# MYH9 (Myosin-9) in Felis catus

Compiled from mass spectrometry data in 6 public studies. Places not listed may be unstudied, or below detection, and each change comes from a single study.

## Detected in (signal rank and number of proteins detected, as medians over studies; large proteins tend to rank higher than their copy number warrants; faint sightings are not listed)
• renal cortex: no. 6 of 2600 (1 study)
• renal medulla: no. 7 of 2400 (1 study)
• oocytes: no. 470 of 3200 (1 study)
• blood serum: no. 340 of 1600 (1 study)
• heart: no. 250 of 530 (1 study)
• connective tissue: no. 1000 of 1800 (1 study)

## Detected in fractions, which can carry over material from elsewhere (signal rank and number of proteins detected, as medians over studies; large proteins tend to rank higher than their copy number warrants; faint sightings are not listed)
• kidney, amyloid fibril extract: no. 24 of 390 (1 study)